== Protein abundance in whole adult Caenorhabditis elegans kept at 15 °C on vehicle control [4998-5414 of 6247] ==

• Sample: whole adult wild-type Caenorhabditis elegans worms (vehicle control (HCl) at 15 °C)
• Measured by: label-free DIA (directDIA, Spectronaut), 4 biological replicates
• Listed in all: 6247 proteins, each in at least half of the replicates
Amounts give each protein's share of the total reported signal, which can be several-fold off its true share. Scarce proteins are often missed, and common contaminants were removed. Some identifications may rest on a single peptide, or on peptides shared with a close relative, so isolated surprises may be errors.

Gene or accession	Description	Share (ppm)
C25H3.4	SUI1 domain-containing protein	23
Y119D3B.11	ORC_WH_C domain-containing protein	23
Y48A6C.5a	F-box domain-containing protein	23
Y6B3B.9a	C2H2-type domain-containing protein	23
pgp-3	Multidrug resistance protein pgp-3	23
mon-2	Monensin-resistant homolog 2	23
F40G9.5		23
F21C3.4a	SH2 domain-containing protein	23
hil-3	Histone H1.3	23
F31C3.2a	PAP-associated domain-containing protein	23
C54G4.9	RAP domain-containing protein	23
Y66A7A.2a	Ribonuclease P\/MRP protein subunit POP5	23
D2085.5k	Ral GTPase-activating protein subunit alpha\/beta N-terminal domain-containing protein	23
H40L08.1	UBX domain-containing protein	23
xnp-1	Transcriptional regulator ATRX homolog	23
F55D12.1		23
K04F10.3a	Vacuolar protein sorting-associated protein 28 homolog	23
F55C10.5	Protein phosphatase 1 regulatory subunit 14B	23
K07G5.1	CARMIL pleckstrin homology domain-containing protein	23
C28C12.5	Saposin B-type domain-containing protein	23
Y50D4C.3a	Tudor domain-containing protein	23
C01A2.5	Replication termination factor 2	23
kup-1	Protein kup-1	23
sedl-1	Probable trafficking protein particle complex subunit 2	22
F42A9.5	CYtochrome P450 family	22
pmk-3	Mitogen-activated protein kinase pmk-3	22
ZK673.1	Uncharacterized protein ZK673.1	22
R12C12.5	Charged multivesicular body protein 4b	22
spr-5	Lysine-specific histone demethylase 1	22
W09G10.4a	AP-3 complex subunit delta	22
riok-3	Serine/threonine-protein kinase RIO3	22
F01G4.4a	CNH domain-containing protein	22
lin-9	Protein lin-9	22
C49A9.2	Telo_bind domain-containing protein	22
rsa-1	Serine/threonine-protein phosphatase 2A regulatory subunit rsa-1	22
F59D6.3	Peptidase A1 domain-containing protein	22
T05H4.1	Phospholipid\/glycerol acyltransferase domain-containing protein	22
egl-3	Neuroendocrine convertase 2	22
Y67D8A.2a	Phosphorylase b kinase regulatory subunit	22
cfp-1	CXXC-type zinc finger protein 1	22
let-858	Pre-mRNA-splicing factor CWC22 homolog	22
Y105E8A.23a	DNA-directed RNA polymerase	22
dpy-26	Condensin complex subunit dpy-26	22
atp-6	ATP synthase subunit a	22
epg-4	Ectopic P granules protein 4	22
Y66D12A.23	Aminoacyl-transfer RNA synthetases class-II family profile domain-containing protein	22
T06C12.8b	Acyltransferase 3 domain-containing protein	22
F36D4.5	Desumoylating isopeptidase 1 homolog	22
golg-5	Golgin-84	22
Y37D8A.3		22
F45G2.7	COMM domain-containing protein	22
Y71D11A.2	Tudor domain-containing protein	22
ZK632.11	Uncharacterized protein ZK632.11	22
T24H7.3	GSKIP domain-containing protein	22
F35F10.5	DUF19 domain-containing protein	22
R05D7.3a		22
T25B2.2b		22
Y51F10.10a	UBA domain-containing protein	22
edg-1	Protein edg-1	22
C16C2.2a	Regulator of G-protein signaling 7	22
H05L14.2a	RING-type domain-containing protein	22
Y37D8A.11a	Chromo domain-containing protein	22
ZK256.1a	Calcium-transporting ATPase	22
Y66D12A.13	Major facilitator superfamily (MFS) profile domain-containing protein	22
F25H8.5a	Dauer Up-Regulated	22
C23G10.7	Probable tRNA (uracil-O(2)-)-methyltransferase	22
rfp-1	E3 ubiquitin-protein ligase bre-1	22
ZK856.13	TPR_REGION domain-containing protein	22
M01F1.8a	VWFD domain-containing protein	22
F13C5.2	Bromo domain-containing protein	22
K04G2.5b	palmitoyl-protein hydrolase	22
F59E12.1	Bromo domain-containing protein	22
F01G10.7	Lipase	22
Y51A2D.13a	PLD phosphodiesterase domain-containing protein	22
D2023.6	ABC1 atypical kinase-like domain-containing protein	22
C23H5.1	Methyltransferase domain-containing protein	22
madd-3	Probable dual specificity protein kinase madd-3	22
pdf-2	Pigment dispersing factor homolog pdf-2	22
C25E10.10	TIL domain-containing protein	22
R06B9.3	Arrestin C-terminal-like domain-containing protein	22
rgr-1	Mediator of RNA polymerase II transcription subunit 14	22
F22E5.1		22
vha-18	Probable V-type proton ATPase subunit H 1	22
ari-1.1	E3 ubiquitin-protein ligase ari-1.1	22
F33G12.7		22
T04F3.4	EF-hand domain-containing protein	22
lbp-8	Fatty acid-binding protein homolog 8	22
ZK858.4b	Protein roadkill	22
scc-1	Sister chromatid cohesion protein 1	22
ttll-5	Tubulin polyglutamylase ttll-5	22
F25H9.6	Flavoprotein domain-containing protein	22
ZK418.5	BOS complex subunit TMEM147	22
F55F3.1	Association with the SNF1 complex (ASC) domain-containing protein	22
blos-1	Biogenesis of lysosome-related organelles complex 1 subunit 1	22
B0035.1b	BED-type domain-containing protein	22
sec-8	Exocyst complex component 4	22
such-1	Suppressor of spindle checkpoint defect 1	22
Y111B2A.14a	Hpc2-related domain-containing protein	22
C01H6.4	Flavin-containing monooxygenase	21
R11D1.10a	FYVE-type domain-containing protein	21
T07A9.2	Probable glutamate--tRNA ligase, mitochondrial	21
F45E6.3	Rab-GAP TBC domain-containing protein	21
M01G5.1	Casc1_N domain-containing protein	21
K09C4.1a	Major facilitator superfamily (MFS) profile domain-containing protein	21
C49F5.3		21
nrde-3	Nuclear RNAi defective-3 protein	21
F45G2.3	Exonuclease 1	21
F09G2.8	Probable phospholipase D F09G2.8	21
acox-1.4	Acyl-coenzyme A oxidase acox-1.4	21
Y116F11A.6	CARD domain-containing protein	21
H35N09.1	Activin_recp domain-containing protein	21
Y41C4A.2	Amidase domain-containing protein	21
C18B12.4	RING-type domain-containing protein	21
Y38C1AB.8a	Protein kinase domain-containing protein	21
T23B12.7	J domain-containing protein	21
F02G3.1a		21
hira-1	Protein HIRA	21
Y53F4B.32	Glutathione S-Transferase	21
F28H7.2	DeHydrogenases, Short chain	21
Y73F8A.25a	CCR4-NOT transcription complex subunit 11	21
C27H5.2a	TAR DNA-binding protein 43 N-terminal domain-containing protein	21
paxt-1	Partner of xrn-2 protein 1	21
vps-11	Vacuolar protein sorting-associated protein 11 homolog	21
cnnm-3	Metal transporter cnnm-3	21
Y105E8A.14	E3 ubiquitin-protein ligase	21
mlk-1	Mitogen-activated protein kinase kinase kinase mlk-1	21
pole-2	Probable DNA polymerase epsilon subunit 2	21
T04F3.1a	Aminotransferase class I\/classII domain-containing protein	21
unc-37	Transcription factor unc-37	21
ccm-3	Programmed cell death protein 10 homolog	21
famk-1	Extracellular serine/threonine protein kinase CeFam20	21
F36A2.1a	CID domain-containing protein	21
tra-3	Calpain-5	21
F08B6.3	EF-hand domain-containing protein	21
C10H11.4	glucuronosyltransferase	21
F56A8.5	F-box domain-containing protein	21
Y69A2AR.1a	Brix domain-containing protein	21
R08D7.7	Uncharacterized sugar kinase R08D7.7	21
W05B10.2	C3H1-type domain-containing protein	21
ckb-1	Choline kinase B1	21
Y41C4A.9	Digestive organ expansion factor homolog	21
Y45G5AM.3a	FBA_2 domain-containing protein	21
Y69A2AR.21	Coiled-coil domain-containing protein 12	21
F10D7.2	Major facilitator superfamily (MFS) profile domain-containing protein	21
F39H2.5		21
ZK1098.2	Uncharacterized protein ZK1098.2	21
Y47G6A.14	RING-type domain-containing protein	21
M106.7	DNA-directed RNA polymerase III subunit RPC9	21
brd-1	BRCA1-associated RING domain protein 1	21
F26A3.8a	RNA-directed RNA polymerase	21
gly-13	Putative alpha-1,3-mannosyl-glycoprotein 2-beta-N-acetylglucosaminyltransferase	21
T22F3.2a	USP domain-containing protein	21
K10D3.3	TAFII28-like protein domain-containing protein	21
hmg-5	HMG box-containing protein 5	21
trr-1	Transcription-associated protein 1	21
F14H3.6	Non-structural maintenance of chromosomes element 4	21
ZC155.7	t-SNARE coiled-coil homology domain-containing protein	21
C15H9.4	Transmembrane and coiled-coil domains protein 2	21
T10B10.6		21
Y76A2B.6		21
Y41D4A.6a	Glutamyl-tRNA(Gln) amidotransferase subunit A, mitochondrial	21
Y75B8A.25	RanBD1 domain-containing protein	21
C03H5.1	C-type LECtin	21
rtfo-1	RNA polymerase-associated protein RTF1 homolog	21
pri-1	DNA primase small subunit	21
T19B10.4a		21
T24B8.1b	60S ribosomal protein L32	21
sir-2.2	NAD-dependent protein deacylase sir-2.2	21
JC8.7a	Zinc finger, CCHC-type	21
lin-28	Protein lin-28	21
R03E9.3a	Anion exchange protein	21
C48E7.3		21
tfbm-1	Dimethyladenosine transferase 1, mitochondrial	21
H35B03.2c	Ribonuclease P protein subunit p30	21
F57C9.4a	C2H2-type domain-containing protein	21
R10E4.1	BTB domain-containing protein	21
K07F5.14	NUC153 domain-containing protein	21
Y66D12A.7	Glutamyl-tRNA(Gln) amidotransferase subunit C, mitochondrial	21
F22D6.2	AN1-type domain-containing protein	21
F26A1.1	Non-structural maintenance of chromosomes element 4	21
ZK688.5	Uncharacterized protein ZK688.5	21
syp-3	Synaptonemal complex protein 3	21
Y38E10A.7		20
F46F6.1a	UDENN domain-containing protein	20
asm-1	Sphingomyelin phosphodiesterase 1	20
Y48G8AL.14	AP complex mu\/sigma subunit domain-containing protein	20
pcf-11	Polyadenylation and cleavage factor homolog 11	20
cogc-2	Conserved oligomeric Golgi complex subunit 2	20
Y39A1A.5a	Rab5 GDP\/GTP exchange factor	20
znfx-1	NFX1-type zinc finger-containing protein 1 homolog	20
mtm-1	Phosphatidylinositol-3,5-bisphosphate 3-phosphatase mtm-1	20
T09E8.2		20
Y41D4B.4a	TPR-like protein	20
F56C11.5a	MARVEL domain-containing protein	20
F09F3.6	Transthyretin-like family protein	20
T10H9.8	EF-hand domain-containing protein	20
B0001.8a	SET domain-containing protein	20
ubc-25	Ubiquitin-conjugating enzyme E2 25	20
F55A11.7	RING-CH-type domain-containing protein	20
D1044.6	Uncharacterized protein D1044.6	20
C04E12.4	PAW domain-containing protein	20
cyk-3	Ubiquitin carboxyl-terminal hydrolase cyk-3	20
mtl-2	Metallothionein-2	20
Y57G11C.4	t-SNARE coiled-coil homology domain-containing protein	20
rsa-2	Regulator of spindle assembly protein 2	20
Y48G9A.4b	GBD\/FH3 domain-containing protein	20
Y54E10BL.4	J domain-containing protein	20
F53C11.7	WD_REPEATS_REGION domain-containing protein	20
F19B6.1b	Uridine kinase	20
F58G11.5	CID domain-containing protein	20
F20B6.3	Multidrug resistance-associated protein lethal(2)03659	20
ppfr-1	Serine/threonine-protein phosphatase 4 regulatory subunit 1	20
swsn-4	SWI/SNF chromatin remodeling complex core catalytic subunit swsn-4	20
F20G2.3a	CRAL-TRIO domain-containing protein	20
Y106G6D.6	Activin_recp domain-containing protein	20
sumv-1	Protein sumv-1	20
bec-1	Beclin homolog	20
ZK697.6a	Glutathione S-transferase	20
F36A2.13	E3 ubiquitin-protein ligase UBR5	20
T15B12.1a	Calponin-homology (CH) domain-containing protein	20
T28C6.7a	Kinesin motor domain-containing protein	20
M106.2	Regulatory protein zeste	20
T04B2.5	PNPLA domain-containing protein	20
Y62E10A.13a	phosphoserine phosphatase	20
T10B10.3a	RUN domain-containing protein	20
ctc-1	Cytochrome c oxidase subunit 1	20
Y67D2.4a	CP-type G domain-containing protein	20
Y48G10A.4a		20
B0280.13	WH1 domain-containing protein	20
F54D11.4	DEK_C domain-containing protein	20
K12D12.5	RNase H domain-containing protein	20
T23F4.2a		20
C41G7.2	Kinesin motor domain-containing protein	20
C45G3.1	Calponin-homology (CH) domain-containing protein	20
F25E2.3	Acyl-CoA thioesterase II	20
flh-1	FLYWCH transcription factor 1	20
smrc-1	SWI/SNF-related matrix-associated actin-dependent regulator of chromatin subfamily A-like protein 1 homolog	20
gstk-2	Glutathione s-transferase kappa 2	20
F40E3.2	MAGE domain-containing protein	20
capg-1	Condensin complex subunit capg-1	20
gcn-2	Eukaryotic translation initiation factor 2-alpha kinase gcn-2	20
H05C05.1c	RRM domain-containing protein	20
T06D8.9	Store-operated calcium entry-associated regulatory factor	20
C14A6.1	C-type lectin domain-containing protein	20
wnk-1	Serine/threonine-protein kinase WNK	20
Y105E8A.25b	DH domain-containing protein	20
gpch-1	G patch domain-containing protein 1 homolog	20
jac-1	Juxtamembrane domain-associated catenin	20
set-3	SET domain-containing protein 3	20
phm-2	Pharyngeal muscle protein 2	20
C49C3.10a	Protein kinase domain-containing protein	20
Y65A5A.2a	Glycoprotein	20
T19B10.1	Cytochrome P450	20
Y56A3A.31a	SOSS complex subunit A homolog	20
M18.3	Asparagine synthetase domain-containing protein	20
F42A6.6a	Hikeshi-like domain-containing protein	20
Y57A10A.18c	MATH domain-containing protein	20
F01F1.1a	SAC3\/GANP\/THP3 conserved domain-containing protein	20
nurf-1	Nucleosome-remodeling factor subunit NURF301-like	20
ZC506.1	alpha-1,2-Mannosidase	20
C18E9.10a	Vesicle transport protein	20
F28F5.3a	PDZ domain-containing protein	20
C16A3.8	THO complex subunit 2	20
F08F1.9	Cyclin-like domain-containing protein	20
cpna-2	Copine family protein 2	20
K08F4.1	AAA+ ATPase domain-containing protein	19
F37C12.1	Splicing factor YJU2	19
W01A11.5	Choline\/carnitine acyltransferase domain-containing protein	19
B0213.14	CYtochrome P450 family	19
rbg-2	Rab3 GTPase-activating protein regulatory subunit	19
Y51F10.3a	EGF-like domain-containing protein	19
F54C9.9	Protein KRI1 homolog	19
F26E4.2	Tnp_DDE_dom domain-containing protein	19
ZC513.4	valine--tRNA ligase	19
R01H10.7	PH domain-containing protein	19
F20D1.2	TBC1 domain family member 23	19
F54B8.4a	Small, acid-soluble spore protein gamma-type	19
mrck-1	Serine/threonine-protein kinase mrck-1	19
T22H9.1a	rRNA biogenesis protein RRP36	19
F33E11.6b	PHD finger protein 10	19
F26A3.7	Uncharacterized protein F26A3.7	19
F32B6.3	Pre-mRNA-splicing factor 18	19
T21B6.2	Lysosomal acid phosphatase	19
mup-4	Transmembrane matrix receptor MUP-4	19
C07G1.4a	CRIB domain-containing protein	19
ced-1	Cell death abnormality protein 1	19
Y66A7A.7	IMV envelope protein	19
Y53H1A.1a	Arginine\/serine-rich protein PNISR	19
K09E4.3a	Methyltransferase type 11 domain-containing protein	19
F28B3.9	Phospholipid\/glycerol acyltransferase domain-containing protein	19
mut-7	Exonuclease mut-7	19
F53C11.9	TIL domain-containing protein	19
F58H1.8		19
cec-4	Chromo domain-containing protein cec-4	19
C05D2.6a	MADF domain-containing protein	19
panl-2	PolyA-specific ribonuclease subunit panl-2	19
F28B3.4b	DMAP1-binding domain-containing protein	19
rnf-121	E3 ubiquitin ligase rnf-121	19
K08A2.4		19
C47G2.3	Mitochondrial import inner membrane translocase subunit tim-22	19
rme-6	Receptor-mediated endocytosis protein 6	19
F59A6.5	Phorbol-ester\/DAG-type domain-containing protein	19
plc-3	1-phosphatidylinositol 4,5-bisphosphate phosphodiesterase gamma plc-3	19
mtrf-1L	Probable peptide chain release factor 1, mitochondrial	19
ZK484.3	Histone H1	19
nrde-2	Nuclear exosome regulator NRDE2	19
T21B6.3	Apple domain-containing protein	19
noca-1	Non-centrosomal microtubule array protein 1	19
spd-2	Spindle-defective protein 2	19
C18H7.11	CUB_2 domain-containing protein	19
efa-6	Exchange factor for Arf-6	19
F32E10.5	Tudor domain-containing protein	19
Y54F10AR.2	Mitochondrial genome maintenance exonuclease 1	19
B0353.1	Uncharacterized protein B0353.1	19
pde-4	Probable 3',5'-cyclic-AMP phosphodiesterase pde-4	19
E03D2.2a	Neuropeptide-Like Protein	19
C49A9.6	MATH (Meprin-associated Traf homology) domain containing	19
Y59C2A.2a	Membralin	19
F01D5.2	ShKT domain-containing protein	19
gpcp-2	Putative glycerophosphocholine phosphodiesterase GPCPD1 homolog 2	19
tbcd-1	Tubulin-specific chaperone D	19
F55G11.2	CUB-like domain-containing protein	19
F36D4.3a	Myosin motor domain-containing protein	19
T21D12.3	WW domain-containing protein	19
nas-9	Zinc metalloproteinase nas-9	19
C04B4.2	EF-hand domain-containing protein	19
Y50D4A.4a	Mic1 domain-containing protein	19
Y87G2A.4	small monomeric GTPase	19
F37B1.5	Glutathione S-Transferase	19
T06D10.1	Abi_C domain-containing protein	19
F52G2.3	RSD-2 N-terminal domain-containing protein	19
bir-2	Baculoviral IAP repeat-containing protein bir-2	19
D1022.7a	FYVE-type domain-containing protein	19
C55A6.7	DeHydrogenases, Short chain	19
feh-1	Protein Fe65 homolog	19
smrd-1	SWI/SNF-related matrix-associated actin-dependent regulator of chromatin subfamily A containing DEAD/H box 1 homolog	19
tank-1	Poly [ADP-ribose] polymerase tankyrase	19
F48E8.4	MRH domain-containing protein	19
T01B11.7	Major facilitator superfamily (MFS) profile domain-containing protein	19
T04A11.1	Phenazine biosynthesis-like domain-containing protein	19
nmad-1	DNA N6-methyl adenine demethylase	19
F40B5.2	Putative metallophosphoesterase F40B5.2	19
Y66D12A.5	Homeobox-cysteine loop-homeobox domain-containing protein	18
C35C5.6	Trafficking protein particle complex subunit 9	18
ZC328.4	BUB1 N-terminal domain-containing protein	18
atx-3	Ataxin-3 homolog	18
fut-6	Alpha-(1,3)-fucosyltransferase fut-6	18
C06A12.3a	GSKIP domain-containing protein	18
memo-1	Protein memo-1 homolog	18
F59D12.5	COMM domain-containing protein	18
C06H2.2	START domain-containing protein	18
vps-51	Vacuolar protein sorting-associated protein 51 homolog	18
F02E8.4	Non-specific serine\/threonine protein kinase	18
pept-3	Peptide transporter 3	18
C53B7.3b	Antifreeze protein	18
R11G10.1a	Ig-like domain-containing protein	18
ZK546.15	Peptidase S1 domain-containing protein	18
Y71H2B.5	Aminotran_5 domain-containing protein	18
age-1	Phosphatidylinositol 3-kinase age-1	18
B0546.2a	OTU domain-containing protein	18
Y66D12A.15	General transcription and DNA repair factor IIH helicase subunit XPB	18
sluh-7	Pre-mRNA-splicing factor SLU7	18
mig-23	Nucleoside-diphosphatase mig-23	18
egl-18	Putative transcription factor egl-18	18
par-4	Serine/threonine-protein kinase par-4	18
sod-4	Extracellular superoxide dismutase [Cu-Zn]	18
F55F8.9a		18
cmt-1	Protein cmt-1	18
T06D8.5		18
ikke-1	Inhibitor of nuclear factor kappa-B kinase epsilon subunit homolog 1	18
ZK622.5	Cadherin domain-containing protein	18
Y66H1A.5	Saposin B-type domain-containing protein	18
T02E1.3a	C3H1-type domain-containing protein	18
C25H3.11a	Ricin B-type lectin domain-containing protein	18
T20B5.3a	Protein O-GlcNAcase	18
T06E4.9		18
Y39D8C.1	ABC transporter domain-containing protein	18
F52B11.5	FTH domain-containing protein	18
mdt-11	Mediator of RNA polymerase II transcription subunit 11	18
B0379.3b		18
T27F7.1	Charged multivesicular body protein 3	18
F58G11.6	Vacuolar fusion protein CCZ1 homolog	18
Y54F10AM.10	WD_REPEATS_REGION domain-containing protein	18
R07B7.1	Chloride channel protein	18
W04B5.5	Protein kinase domain-containing protein	18
F48C1.1a	Alpha-mannosidase	18
K11C4.5a	Ryanodine receptor	18
ZK856.9	HIT-type domain-containing protein	18
Y39E4B.10a	NR LBD domain-containing protein	18
ctsa-4.1	Serine carboxypeptidase ctsa-4.1	18
Y39A1A.20		18
Y57A10A.31	RING-type domain-containing protein	18
stip-1	Septin and tuftelin-interacting protein 1 homolog	18
F13H8.10a	BPL\/LPL catalytic domain-containing protein	18
F44E2.9	Uncharacterized protein F44E2.9	18
C18C4.7a	Golgin-84	18
Y55B1AR.2a	Flocculation protein FLO11	18
ZK643.5	Uncharacterized protein ZK643.5	18
F08F1.6	Saposin B-type domain-containing protein	18
sptf-3	Specificity protein transcription factor 3	18
C05D12.3a	EGF-like domain-containing protein	18
Y53F4B.42	tRNA N(3)-methylcytidine methyltransferase	18
mcd-1	Modifier of cell death	18
dpff-1	Zinc finger protein dpff-1	18
C46H11.2	Flavin-containing monooxygenase	18
F25H2.6	Ceramide transfer protein	18
Y92H12A.2a	E3 ubiquitin-protein ligase	18
pig-1	Maternal embryonic leucine zipper kinase	18
K07A12.4a	Tr-type G domain-containing protein	18
F13B12.1	IWS1-like protein	18
R13H4.2c		18
T26A5.6a	UDENN domain-containing protein	18
zfp-1	Zinc finger protein zfp-1	18
T24B8.2	Charged multivesicular body protein 7	18
nape-1	N-acyl-phosphatidylethanolamine-hydrolyzing phospholipase D 1	18
T05C3.6a	PLD phosphodiesterase domain-containing protein	18
C42C1.7a	Acyl_transf_3 domain-containing protein	18